**Trafficking protein particle complex subunit 10 (Trappc10), Mus musculus [Q3TLI0]**

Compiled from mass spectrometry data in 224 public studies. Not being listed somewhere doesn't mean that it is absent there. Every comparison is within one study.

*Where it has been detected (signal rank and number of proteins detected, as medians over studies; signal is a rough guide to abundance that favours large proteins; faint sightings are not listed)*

MIN6 cells  rank 750 of 8300 (1 study)
cortical GFP-negative cells  rank 950 of 4700 (1 study)
dentate gyrus  rank 1100 of 4700 (1 study)
IMG microglial cells  rank 1600 of 8100 (1 study)
spinal cord  rank 1400 of 5400 (2 studies, 880 to 1900)
subcutaneous adipose tissue  rank 1800 of 8700 (1 study)
visceral adipose tissue  rank 2000 of 8700 (1 study)
NSC-34 cells  rank 1700 of 6300 (1 study)
olfactory bulb  rank 1600 of 5200 (2 studies, 490 to 2700)
primary neurons  rank 2200 of 9200 (1 study)
thalamus  rank 2100 of 8800 (1 study)
reticulocytes  rank 1300 of 2700 (1 study)
cortical astrocytes  rank 2100 of 6500 (1 study)
colon epithelial cells  rank 2200 of 7300 (2 studies)
brown adipose tissue  rank 2100 of 6300 (2 studies, 1700 to 2500)
prefrontal cortex  rank 2100 of 5600 (4 studies, 1500 to 3000)
forebrain  rank 2500 of 7600 (1 study)
nucleus accumbens  rank 2200 of 5400 (1 study)
cerebral cortex  rank 2500 of 6500 (10 studies, middle half 1900 to 2700)
heart left ventricle  rank 2200 of 5100 (2 studies, 1800 to 2600)
naive CD4+ T cells  rank 2100 of 4500 (1 study)
B cells  rank 2700 of 7000 (2 studies, 1700 to 3600)
midbrain  rank 2300 of 5100 (1 study)
brain  rank 2400 of 5800 (29 studies, middle half 2100 to 3000)
subcutaneous white adipose tissue  rank 2700 of 6900 (2 studies, 410 to 4900)
heart  rank 2300 of 5100 (8 studies, middle half 1600 to 3600)
hypothalamus  rank 2600 of 6300 (5 studies, 2000 to 4600)
diaphragm  rank 2600 of 6100 (1 study)
lung neutrophils  rank 2100 of 4200 (1 study)
glomeruli  rank 3200 of 9700 (1 study)
mini-oocytes  rank 2600 of 6000 (1 study)
striatum  rank 2500 of 5700 (7 studies, 1600 to 3500)
muscle  rank 2000 of 3500 (1 study)
γδT17 cells  rank 2700 of 6100 (1 study)
liver sinusoidal endothelial cells  rank 2800 of 6500 (1 study)
cortical neurons (Mus musculus with West Nile virus)  rank 2500 of 4800 (1 study)
liver endothelial cells  rank 2300 of 4100 (1 study)
N9 microglia  rank 2900 of 6300 (1 study)
hippocampal neurons  rank 3100 of 7300 (2 studies, 3000 to 3200)
hippocampus  rank 2500 of 4800 (27 studies, middle half 1900 to 2800)
bone marrow neutrophils  rank 2400 of 4200 (1 study)
cerebellum  rank 3000 of 6600 (5 studies, 2600 to 4200)
sperm  rank 2500 of 4600 (2 studies, 2100 to 2900)
soleus muscle  rank 2700 of 5100 (2 studies, 2500 to 2800)
bone marrow-derived macrophages  rank 3000 of 6300 (5 studies, 2400 to 4500)
spinal cord macrophages  rank 3500 of 8400 (1 study)
blood myeloid cells  rank 3000 of 6000 (1 study)
retina  rank 3300 of 7300 (3 studies, 2200 to 4500)
podocytes  rank 3300 of 7400 (1 study)
cultured hippocampal neurons  rank 2700 of 4400 (1 study)
lung fibroblasts  rank 3400 of 7100 (1 study)
cortex  rank 2600 of 4200 (1 study)
kidney  rank 3300 of 6600 (9 studies, middle half 3200 to 4200)
activated CD4+ T cells  rank 2800 of 4600 (2 studies, 2300 to 3200)
skeletal muscle  rank 3300 of 6600 (2 studies, 2700 to 3900)
lymph node T cells  rank 3500 of 7000 (1 study)
cortical neurons  rank 3100 of 5500 (6 studies, 1500 to 3600)
peritoneal macrophages  rank 3500 of 6800 (1 study)
cortico-hippocampal neurons  rank 2600 of 3800 (1 study)
embryonic fibroblasts  rank 3700 of 7600 (4 studies, 950 to 5600)
lung tumor  rank 3200 of 5500 (1 study)
pancreas  rank 3700 of 7400 (2 studies, 3000 to 4400)
small intestine  rank 3600 of 6900 (1 study)
quadriceps muscle  rank 3000 of 4700 (2 studies, 2300 to 3600)
microglia  rank 3700 of 7400 (3 studies, 3200 to 5800)
cardiomyocytes  rank 3300 of 5800 (2 studies, 2900 to 3600)
testis  rank 4000 of 8400 (3 studies, 2800 to 4300)
CD4+ T cells  rank 3700 of 7100 (3 studies, 3400 to 5200)
T-cell blasts  rank 2800 of 4100 (1 study)
Th2 cells  rank 3700 of 7200 (2 studies, 3700 to 3800)
corpus callosum  rank 3200 of 5100 (2 studies, 3100 to 3400)
lung  rank 4000 of 7900 (7 studies, 2400 to 5500)
preosteoclasts  rank 3400 of 5600 (1 study)
brain endothelial cells  rank 3400 of 5500 (1 study)
neural retina  rank 3700 of 6200 (2 studies, 3600 to 3700)
immortalized bone marrow-derived macrophages  rank 3100 of 4400 (1 study)
dorsal root ganglion  rank 4400 of 8800 (2 studies, 3300 to 5500)
bone marrow  rank 4100 of 7600 (2 studies, 3300 to 4800)
adipose tissue  rank 3800 of 6500 (1 study)
colon epithelium (Mus musculus with Citrobacter rodentium)  rank 3700 of 6300 (1 study)
gonadal white adipocytes  rank 4100 of 7600 (1 study)
spleen  rank 4300 of 8200 (6 studies, 2200 to 5700)
MH22a cells  rank 3900 of 6300 (1 study)
left ventricle  rank 3500 of 5100 (2 studies, 3400 to 3700)
thoracic aorta  rank 4400 of 7900 (1 study)
intestinal epithelial cells  rank 4200 of 7300 (1 study)
stomach  rank 4300 of 7400 (2 studies, 3900 to 4700)
fibroblasts  rank 4500 of 7900 (1 study)
CD8+ T cells  rank 4300 of 7000 (4 studies, 1900 to 4800)
pancreatic islets  rank 4800 of 8500 (2 studies, 4700 to 4800)
round spermatids  rank 4400 of 7000 (1 study)
large intestine  rank 4500 of 7300 (1 study)
cultured microglia  rank 4500 of 7000 (1 study)
distal colon  rank 4100 of 6000 (1 study)
B16-F10 cells  rank 4600 of 7400 (1 study)
Neuro-2a cells  rank 4700 of 7200 (2 studies, 4300 to 5200)
muscle stem cells  rank 4600 of 6900 (1 study)
kidney glomerulus  rank 5300 of 8800 (1 study)
colon  rank 5100 of 8200 (4 studies, 2000 to 5300)
cytotoxic T cells  rank 4600 of 6600 (1 study)
embryonic stem cells  rank 5000 of 7200 (1 study)
thymus  rank 5200 of 7900 (2 studies, 5000 to 5400)
liver  rank 5400 of 8300 (6 studies, 3400 to 5900)
T cells  rank 5100 of 7400 (1 study)
intestine  rank 5400 of 8000 (1 study)
hepatoma cells  rank 5800 of 8600 (1 study)

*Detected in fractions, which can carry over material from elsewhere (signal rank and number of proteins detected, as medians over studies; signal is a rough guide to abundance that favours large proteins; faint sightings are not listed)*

retina, membranes  rank 210 of 4200 (1 study)
cerebral cortex, synaptosomes  rank 780 of 8100 (1 study)
hippocampus, synaptosomes  rank 890 of 8100 (1 study)
hippocampus, cytosol  rank 990 of 7800 (1 study)
cerebral cortex, cytosol  rank 1000 of 8200 (1 study)
brain, membranes  rank 970 of 3900 (3 studies, 770 to 1100)
cerebral cortex, synaptoneurosomes  rank 1500 of 8600 (1 study)
heart left ventricle, soluble fraction  rank 1500 of 5500 (1 study)

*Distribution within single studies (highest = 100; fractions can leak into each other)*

brain 100, kidney 62, liver 51
brain 100, bone marrow 69, spleen 62, lung 52, down to heart 34

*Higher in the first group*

C. rodentium-attached vs non-attached cells, wild-type infection at 6 dpi, in EpCAM+ colonic epithelial cells sorted from distal colon of C57BL/6 mice: 1.4× (n=3)
day 3 vs day 0 of reprogramming, CYLD-deficient, in mouse embryonic fibroblasts and early iPSC colonies during reprogramming with Yamanaka factors: 1.9× (n=3)
extracellular lipid IVa vs extracellular Kdo2-lipid A (1 ng/mL, 24 h), in immortalized bone-marrow-derived macrophages from mice: quantified only in Extracellular IVa (n=3)
4F mini-oocytes (day 21) vs in vivo fully grown oocytes, in oocyte-like cells (mini-oocytes) induced in culture from mouse embryonic stem cells vs fully grown oocytes collected from ovaries of mice: 1.7× (n=3)

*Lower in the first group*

activated vs naive, in primary B cells from mouse lymph nodes: 3.5× (n=3)
anti-IgM + anti-CD40 (40 h) vs naive, in B cells purified from lymph nodes of adult C57BL/6 mice: 1.6× (n=3)
extracellular Kdo2-lipid A (1 ng/mL, 24 h) vs untreated, in immortalized bone-marrow-derived macrophages from mice: quantified only in Untreated (n=3)
transfected Kdo2-lipid A (1 ng/mL, 24 h) vs untreated, in immortalized bone-marrow-derived macrophages from mice: 2.3× (n=3)
Pam3CSK4 priming then transfected lipid IVa vs untreated, in immortalized bone-marrow-derived macrophages from mice: 2.5× (n=3)
wild-type Citrobacter rodentium infection vs uninfected, in intestinal epithelial cells isolated from the colon of mice: 1.4× (n=2)
Ndufs4 knockout vs non-targeting control, in allograft tumors of mouse melanoma cells grown in C57BL/6 mice: 1.3× (n=4)
postnatal day 10 vs day 5, in oocytes isolated from mouse ovaries: 1.7× (n=6)
postnatal day 15 vs day 10, in oocytes isolated from mouse ovaries: 2.2× (n=6)

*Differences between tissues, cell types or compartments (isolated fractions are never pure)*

isolated brain endothelial cells vs full brain tissue, in Mus musculus: 3.7× lower (n=4)
kidney vs brain, in Mus musculus: 1.6× lower (n=2)
liver vs brain, in Mus musculus: 2× lower (n=2)

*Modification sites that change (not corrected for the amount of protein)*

S684 phosphorylation (Q3TLI0): etoposide (0.5 µM, 4 h) vs untreated, in mouse embryonic stem cells grown in SILAC medium: 1.7× higher (n=2)
S710 phosphorylation (Q3TLI0): antimycin A vs untreated, both insulin-stimulated, in mouse 3T3-L1 adipocytes differentiated in culture: 3.1× higher (n=4)